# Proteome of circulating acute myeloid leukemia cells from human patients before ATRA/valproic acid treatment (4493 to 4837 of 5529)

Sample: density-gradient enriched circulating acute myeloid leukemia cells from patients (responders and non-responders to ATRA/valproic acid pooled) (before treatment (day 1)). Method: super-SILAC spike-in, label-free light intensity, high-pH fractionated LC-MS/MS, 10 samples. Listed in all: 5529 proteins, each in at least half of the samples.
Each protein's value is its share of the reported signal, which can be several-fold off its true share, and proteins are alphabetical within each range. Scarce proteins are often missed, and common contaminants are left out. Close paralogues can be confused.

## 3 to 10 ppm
gene,protein name
BPHL,Serine hydrolase BPHL
BUD23,18S rRNA (guanine-N(7))-methyltransferase
DCTD,Deoxycytidylate deaminase
GNA15,Guanine nucleotide-binding protein subunit alpha-15
MED21,Mediator of RNA polymerase II transcription subunit 21
MICU1,"Calcium uptake protein 1, mitochondrial"
NSA2,Ribosome biogenesis protein NSA2 homolog
PPM1B,Protein phosphatase 1B
PYCR3,Pyrroline-5-carboxylate reductase 3
RRAS,Ras-related protein R-Ras
SLC15A4,Solute carrier family 15 member 4
SPR,Sepiapterin reductase
TONSL,Tonsoku-like protein
USP36,Ubiquitin carboxyl-terminal hydrolase 36

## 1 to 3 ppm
gene,description
AARSD1,Alanyl-tRNA editing protein Aarsd1
ACBD5,Acyl-CoA-binding domain-containing protein 5
ACSS2,"Acetyl-coenzyme A synthetase, cytoplasmic"
ADD2,Beta-adducin
ADO,2-aminoethanethiol dioxygenase
ALG8,"Dolichyl pyrophosphate Glc1Man9GlcNAc2 alpha-1,3-glucosyltransferase"
ALG9,"Alpha-1,2-mannosyltransferase ALG9"
AMFR,E3 ubiquitin-protein ligase AMFR
ANGEL2,Protein angel homolog 2
ARFGAP1,ADP-ribosylation factor GTPase-activating protein 1
ARFIP2,Arfaptin-2
ASXL2,Putative Polycomb group protein ASXL2
ATAD2B,ATPase family AAA domain-containing protein 2B
ATP2B1,Plasma membrane calcium-transporting ATPase 1
BACH1,Transcription regulator protein BACH1
BUD13,BUD13 homolog
C19orf25,UPF0449 protein C19orf25
CARD8,Caspase recruitment domain-containing protein 8
CBLL1,E3 ubiquitin-protein ligase Hakai
CBR3,Carbonyl reductase [NADPH] 3
CBR4,3-oxoacyl-[acyl-carrier-protein] reductase
CBX8,Chromobox protein homolog 8
CCDC127,Coiled-coil domain-containing protein 127
CCDC43,Coiled-coil domain-containing protein 43
CCDC88A,Girdin
CCNDBP1,Cyclin-D1-binding protein 1
CCNH,Cyclin-H
CCNL2,Cyclin-L2
CCR1,C-C chemokine receptor type 1
CD151,CD151 antigen
CD99L2,CD99 antigen-like protein 2
CDC26,Anaphase-promoting complex subunit CDC26
CDK19/CDK8,Cyclin-dependent kinase 19
CEBPG,CCAAT/enhancer-binding protein gamma
CEP164,Centrosomal protein of 164 kDa
CETN3,Centrin-3
CGAS,Cyclic GMP-AMP synthase
CHAF1A,Chromatin assembly factor 1 subunit A
CHAF1B,Chromatin assembly factor 1 subunit B
CHCHD6,MICOS complex subunit MIC25
CHMP3,Charged multivesicular body protein 3
CHMP7,Charged multivesicular body protein 7
CHPF2,Chondroitin sulfate glucuronyltransferase
CHST11,Carbohydrate sulfotransferase 11
CHURC1,Protein Churchill
CLASRP,CLK4-associating serine/arginine rich protein
CLN3,Battenin
CLN5,Bis(monoacylglycero)phosphate synthase CLN5
COG4,Conserved oligomeric Golgi complex subunit 4
COG5,Conserved oligomeric Golgi complex subunit 5
COMMD6,COMM domain-containing protein 6
COX11,"Cytochrome c oxidase assembly protein COX11, mitochondrial"
CRACR2A,EF-hand calcium-binding domain-containing protein 4B
CRYBG3,Very large A-kinase anchor protein
CTNND1,Catenin delta-1
CTPS2,CTP synthase 2
CYP2S1,Cytochrome P450 2S1
CYTH1,Cytohesin-1
DDA1,DET1- and DDB1-associated protein 1
DDX31,ATP-dependent DNA helicase DDX31
DDX59,Probable ATP-dependent RNA helicase DDX59
DHX40,Probable ATP-dependent RNA helicase DHX40
DLGAP4,Disks large-associated protein 4
DNAJB6,DnaJ homolog subfamily B member 6
DNAJC21,DnaJ homolog subfamily C member 21
DOHH,Deoxyhypusine hydroxylase
DPH2,2-(3-amino-3-carboxypropyl)histidine synthase subunit 2
DTD1,D-aminoacyl-tRNA deacylase 1
DUSP11,RNA/RNP complex-1-interacting phosphatase
DYNC1LI2,Cytoplasmic dynein 1 light intermediate chain 2
DYNLT3,Dynein light chain Tctex-type 3
EDEM3,ER degradation-enhancing alpha-mannosidase-like protein 3
EEF1A2,Elongation factor 1-alpha 2
EGLN1,Egl nine homolog 1
EHBP1,EH domain-binding protein 1
EIF1AD,Probable RNA-binding protein EIF1AD
EIF2D,Eukaryotic translation initiation factor 2D
ELOVL5,Very long chain fatty acid elongase 5
EMB,Embigin
EMC8,ER membrane protein complex subunit 8
ENDOG,"Endonuclease G, mitochondrial"
ENO2,Gamma-enolase
ENSA,Alpha-endosulfine
EPB41L3,Band 4.1-like protein 3
EPM2AIP1,EPM2A-interacting protein 1
EXOC3,Exocyst complex component 3
FAM234A,Protein FAM234A
FAM241A,Uncharacterized protein FAM241A
FAM50A,Protein FAM50A
FAM76B,Protein FAM76B
FASTKD5,"FAST kinase domain-containing protein 5, mitochondrial"
FCF1,rRNA-processing protein FCF1 homolog
FHIP2A,FHF complex subunit HOOK interacting protein 2A
FKBP11,Peptidyl-prolyl cis-trans isomerase FKBP11
FOSL2,Fos-related antigen 2
FSAF1,40S small subunit processome assembly factor 1
FUNDC2,FUN14 domain-containing protein 2
GALM,Galactose mutarotase
GATM,"Glycine amidinotransferase, mitochondrial"
GBP4,Guanylate-binding protein 4
GLMN,Glomulin
GMPR,GMP reductase 1
GOLGA4,Golgin subfamily A member 4
GPALPP1,GPALPP motifs-containing protein 1
GPN1,GPN-loop GTPase 1
GSK3B,Glycogen synthase kinase-3 beta
GTF2A2,Transcription initiation factor IIA subunit 2
HAUS1,HAUS augmin-like complex subunit 1
HDDC3,"Guanosine-3',5'-bis(diphosphate) 3'-pyrophosphohydrolase MESH1"
HEMGN,Hemogen
HLA-E,"HLA class I histocompatibility antigen, alpha chain E"
HMGN3,High mobility group nucleosome-binding domain-containing protein 3
HMGXB4,HMG domain-containing protein 4
HPF1,Histone PARylation factor 1
HSDL1,Inactive hydroxysteroid dehydrogenase-like protein 1
HSP90AB4P,Putative heat shock protein HSP 90-beta 4
HUS1,Checkpoint protein HUS1
HYPK,Huntingtin-interacting protein K
IGF2BP1,Insulin-like growth factor 2 mRNA-binding protein 1
IGFBP4,Insulin-like growth factor-binding protein 4
IMPA2,Inositol monophosphatase 2
INPP4A,Inositol polyphosphate-4-phosphatase type I A
INPP5K,Inositol polyphosphate 5-phosphatase K
INPPL1,"Phosphatidylinositol 3,4,5-trisphosphate 5-phosphatase 2"
INTS12,Integrator complex subunit 12
INTS15,Integrator complex subunit 15
INTS8,Integrator complex subunit 8
IRAK4,Interleukin-1 receptor-associated kinase 4
IRF8,Interferon regulatory factor 8
ISCU,Iron-sulfur cluster assembly enzyme ISCU
JPT2,Jupiter microtubule associated homolog 2
JUNB,Transcription factor JunB
KAT6B,Histone acetyltransferase KAT6B
KCTD18,BTB/POZ domain-containing protein KCTD18
KDM3A,Lysine-specific demethylase 3A
KIT,Mast/stem cell growth factor receptor Kit
KMT2C,Histone-lysine N-methyltransferase 2C
LILRB1,Leukocyte immunoglobulin-like receptor subfamily B member 1
LILRB4,Leukocyte immunoglobulin-like receptor subfamily B member 4
LSM14B,Protein LSM14 homolog B
LUZP1,Leucine zipper protein 1
LYSMD2,LysM and putative peptidoglycan-binding domain-containing protein 2
MAD2L1,Mitotic spindle assembly checkpoint protein MAD2A
MAEA,E3 ubiquitin-protein transferase MAEA
MAFK,Transcription factor MafK
MAGED2,Melanoma-associated antigen D2
MALSU1,Mitochondrial assembly of ribosomal large subunit protein 1
MAN1B1,"Endoplasmic reticulum mannosyl-oligosaccharide 1,2-alpha-mannosidase"
MAP4K1,Mitogen-activated protein kinase kinase kinase kinase 1
MAU2,MAU2 chromatid cohesion factor homolog
MDP1,Magnesium-dependent phosphatase 1
MED27,Mediator of RNA polymerase II transcription subunit 27
MEF2C,Myocyte-specific enhancer factor 2C
MEFV,Pyrin
METTL26,Methyltransferase-like 26
MGA,MAX gene-associated protein
Mgu,Uroporphyrinogen-III synthase
MIEN1,Migration and invasion enhancer 1
MLF2,Myeloid leukemia factor 2
MON2,Protein MON2 homolog
MPRIP,Myosin phosphatase Rho-interacting protein
MRM3,"rRNA methyltransferase 3, mitochondrial"
MROH1,Maestro heat-like repeat-containing protein family member 1
MRPL20,Large ribosomal subunit protein bL20m
MRPL30,Large ribosomal subunit protein uL30m
MRPS24,Small ribosomal subunit protein uS3m
MT-CO3,Cytochrome c oxidase subunit 3
MTHFS,5-formyltetrahydrofolate cyclo-ligase
MTMR3,"Phosphatidylinositol-3,5-bisphosphate 3-phosphatase MTMR3"
MTSS2,Protein MTSS 2
MYL4,Myosin light chain 4
NABP2,SOSS complex subunit B1
NADSYN1,Glutamine-dependent NAD(+) synthetase
NCAPH2,Condensin-2 complex subunit H2
NCDN,Neurochondrin
NDE1,Nuclear distribution protein nudE homolog 1
NDUFAF1,"Complex I intermediate-associated protein 30, mitochondrial"
NFATC2,"Nuclear factor of activated T-cells, cytoplasmic 2"
NGLY1,Peptide-N(4)-(N-acetyl-beta-glucosaminyl)asparagine amidase
NQO2,Ribosyldihydronicotinamide dehydrogenase [quinone]
NSRP1,Nuclear speckle splicing regulatory protein 1
NT5DC1,5'-nucleotidase domain-containing protein 1
NUDCD3,NudC domain-containing protein 3
NUDT8,Mitochondrial coenzyme A diphosphatase NUDT8
ODR4,Protein odr-4 homolog
OFD1,Centriole and centriolar satellite protein OFD1
ORMDL3,ORM1-like protein 3
OSBPL5,Oxysterol-binding protein-related protein 5
OSGEPL1,"tRNA N6-adenosine threonylcarbamoyltransferase, mitochondrial"
OVCA2,Esterase OVCA2
PAAF1,Proteasomal ATPase-associated factor 1
PARP10,Protein mono-ADP-ribosyltransferase PARP10
PAXIP1,PAX-interacting protein 1
PDK2,"[Pyruvate dehydrogenase (acetyl-transferring)] kinase isozyme 2, mitochondrial"
PDLIM7,PDZ and LIM domain protein 7
PDRG1,p53 and DNA damage-regulated protein 1
PHAX,Phosphorylated adapter RNA export protein
PHF10,PHD finger protein 10
PHF2,Lysine-specific demethylase PHF2
PIKFYVE,1-phosphatidylinositol 3-phosphate 5-kinase
PIP4K2C,Phosphatidylinositol 5-phosphate 4-kinase type-2 gamma
PLEKHF2,Pleckstrin homology domain-containing family F member 2
PLTP,Phospholipid transfer protein
PLXDC2,Plexin domain-containing protein 2
PLXNC1,Plexin-C1
POLG2,DNA polymerase subunit gamma-2
POLR2I,DNA-directed RNA polymerase II subunit RPB9
POMK,Protein O-mannose kinase
PPP2CB,Serine/threonine-protein phosphatase 2A catalytic subunit beta isoform
PPP3CB,Serine/threonine-protein phosphatase 2B catalytic subunit beta isoform
PPP4R1,Serine/threonine-protein phosphatase 4 regulatory subunit 1
PRC1,Protein regulator of cytokinesis 1
PRCC,Proline-rich protein PRCC
PRDM2,PR domain zinc finger protein 2
PRKCE,Protein kinase C epsilon type
PRMT3,Protein arginine N-methyltransferase 3
PRMT6,Protein arginine N-methyltransferase 6
PRNP,Major prion protein
PSMG2,Proteasome assembly chaperone 2
PSMG3,Proteasome assembly chaperone 3
PTDSS2,Phosphatidylserine synthase 2
PTPN9,Tyrosine-protein phosphatase non-receptor type 9
PTPRA,Receptor-type tyrosine-protein phosphatase alpha
PYCR1,"Pyrroline-5-carboxylate reductase 1, mitochondrial"
QPCT,Glutaminyl-peptide cyclotransferase
RABAC1,Prenylated Rab acceptor protein 1
RABGEF1,Rab5 GDP/GTP exchange factor
RABIF,Guanine nucleotide exchange factor MSS4
RAD18,E3 ubiquitin-protein ligase RAD18
RAD9A,Cell cycle checkpoint control protein RAD9A
RAMAC,RNA guanine-N7 methyltransferase activating subunit
RANBP10,Ran-binding protein 10
RAPGEF6,Rap guanine nucleotide exchange factor 6
RBM4B,RNA-binding protein 4B
RIPK1,Receptor-interacting serine/threonine-protein kinase 1
RNF113A,E3 ubiquitin-protein ligase RNF113A
RNF139,E3 ubiquitin-protein ligase RNF139
RNF170,E3 ubiquitin-protein ligase RNF170
RNF214,RING finger protein 214
RNGTT,mRNA-capping enzyme
ROMO1,Reactive oxygen species modulator 1
RRM2,Ribonucleoside-diphosphate reductase subunit M2
RSBN1L,Lysine-specific demethylase RSBN1L
SAMD1,Sterile alpha motif domain-containing protein 1
SAMSN1,SAM domain-containing protein SAMSN-1
SCD,Stearoyl-CoA desaturase
SCOC,Short coiled-coil protein
SDE2,Splicing regulator SDE2
SELENOT,Thioredoxin reductase-like selenoprotein T
SELL,L-selectin
SETD2,Histone-lysine N-methyltransferase SETD2
SGSH,N-sulphoglucosamine sulphohydrolase
SHC1,SHC-transforming protein 1
SHFL,Shiftless antiviral inhibitor of ribosomal frameshifting protein
SIRT3,"NAD-dependent protein deacetylase sirtuin-3, mitochondrial"
SLC12A6,Solute carrier family 12 member 6
SLC25A19,Mitochondrial thiamine pyrophosphate carrier
SLC25A29,Mitochondrial basic amino acids transporter
SLC25A37,Mitoferrin-1
SLC35F6,Solute carrier family 35 member F6
SLC38A10,Solute carrier family 38 member 10
SLC43A3,Equilibrative nucleobase transporter 1
SLC66A3,Solute carrier family 66 member 3
SLC67A1,Solute carrier family 67 member A1
SLFN5,Schlafen family member 5
SMARCAL1,SWI/SNF-related matrix-associated actin-dependent regulator of chromatin subfamily A-like protein 1
SMG9,Nonsense-mediated mRNA decay factor SMG9
SMIM20,Small integral membrane protein 20
SPATA20,Spermatogenesis-associated protein 20
SRC,Proto-oncogene tyrosine-protein kinase Src
SSH2,Protein phosphatase Slingshot homolog 2
SSH3,Protein phosphatase Slingshot homolog 3
STBD1,Starch-binding domain-containing protein 1
SUPT3H,Transcription initiation protein SPT3 homolog
TADA1,Transcriptional adapter 1
TADA3,Transcriptional adapter 3
TAF2,Transcription initiation factor TFIID subunit 2
TAF6L,TAF6-like RNA polymerase II p300/CBP-associated factor-associated factor 65 kDa subunit 6L
TAF7,Transcription initiation factor TFIID subunit 7
TBCC,Tubulin-specific chaperone C
TEX2,Testis-expressed protein 2
THUMPD3,tRNA (guanine(6)-N(2))-methyltransferase THUMP3
TIMM22,Mitochondrial import inner membrane translocase subunit Tim22
TJAP1,Tight junction-associated protein 1
TLK2,Serine/threonine-protein kinase tousled-like 2
TMEM41B,Transmembrane protein 41B
TMEM65,Transmembrane protein 65
TMEM68,DGAT1/2-independent enzyme synthesizing storage lipids
TNIP2,TNFAIP3-interacting protein 2
TOR3A,Torsin-3A
TP53I11,Tumor protein p53-inducible protein 11
TPD52,Tumor protein D52
TPM1,Tropomyosin alpha-1 chain
TRAF2,TNF receptor-associated factor 2
TRAF6,TNF receptor-associated factor 6
TRAPPC1,Trafficking protein particle complex subunit 1
TRAPPC10,Trafficking protein particle complex subunit 10
TRIP6,Thyroid receptor-interacting protein 6
TRPM2,Transient receptor potential cation channel subfamily M member 2
TSTD1,Thiosulfate:glutathione sulfurtransferase
TTC17,Tetratricopeptide repeat protein 17
TTC27,Tetratricopeptide repeat protein 27
TTC4,Tetratricopeptide repeat protein 4
TUBB2B/TUBB2A,Tubulin beta-2B chain
TUT1,Speckle targeted PIP5K1A-regulated poly(A) polymerase
UBAC1,Ubiquitin-associated domain-containing protein 1
UBAP1,Ubiquitin-associated protein 1
UBE2E3,Ubiquitin-conjugating enzyme E2 E3
UBE2G1,Ubiquitin-conjugating enzyme E2 G1
UBE2Z,Ubiquitin-conjugating enzyme E2 Z
UBR2,E3 ubiquitin-protein ligase UBR2
UNK,RING finger protein unkempt homolog
USP8,Ubiquitin carboxyl-terminal hydrolase 8
UTP11,Probable U3 small nucleolar RNA-associated protein 11
VAMP2,Vesicle-associated membrane protein 2
VPS50,Syndetin
VPS8,Vacuolar protein sorting-associated protein 8 homolog
WDR4,tRNA (guanine-N(7)-)-methyltransferase non-catalytic subunit WDR4
WDR44,WD repeat-containing protein 44
WIZ,Protein Wiz
XPNPEP3,Xaa-Pro aminopeptidase 3
XPO6,Exportin-6
YIPF5,Protein YIPF5
YPEL5,Protein yippee-like 5
ZBTB40,Zinc finger and BTB domain-containing protein 40
ZC3H7A,Zinc finger CCCH domain-containing protein 7A
ZMIZ1,Zinc finger MIZ domain-containing protein 1
ZNF131,Zinc finger protein 131
ZNF148,Zinc finger protein 148
ZNF362,Zinc finger protein 362
ZNF618,Zinc finger protein 618